METTL22, Methyltransferase-like protein 22 in Homo sapiens

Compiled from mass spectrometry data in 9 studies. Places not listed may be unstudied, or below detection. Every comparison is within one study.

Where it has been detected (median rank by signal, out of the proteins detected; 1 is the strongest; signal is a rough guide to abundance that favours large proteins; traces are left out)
germinal vesicle oocytes	no. 1200 of 6000 (1 study)
Jurkat cells	no. 5400 of 7700 (1 study)

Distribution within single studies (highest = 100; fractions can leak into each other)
A3 cells 100, Kasumi-9 cells 95, RCH-ACV cells 81, NALM-6 cells 79, down to MOLT-16 cells 22

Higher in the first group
human iPSC-derived cells carrying doxycycline-inducible NGN2, cultured feeder-free | day 14 of neuronal induction vs undifferentiated iPSCs | quantified only in Day 14 neurons (n=3)

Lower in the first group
proliferative early-passage human IMR90 lung fibroblasts | DMAG-17 (3 days) vs untreated | 2.1-fold (n=3)

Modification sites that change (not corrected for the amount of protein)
S132 phosphorylation (Q9BUU2): human OVCAR5 ovarian cancer cells | cisplatin for 24 h vs untreated, V5-CT45 cells | 1.5-fold lower (n=4)
S132 phosphorylation (Q9BUU2): differentiated human SGBS adipocytes at day 12 vs human SGBS preadipocytes | differentiated adipocytes (solvent) vs preadipocytes | 5.8-fold lower (n=4)
S132 phosphorylation (Q9BUU2): human pluripotent stem cells differentiating into cerebral organoids | 8 days vs 0 min of differentiation | 1.4-fold higher (n=4)
S40 phosphorylation (Q9BUU2): human cardiac myocytes (HCM) in culture | 10% serum (10 min) vs untreated | 2.9-fold higher (n=4)
S40 phosphorylation (Q9BUU2): human ML-1 cells | 10% serum (10 min) vs untreated | 2.2-fold higher (n=4)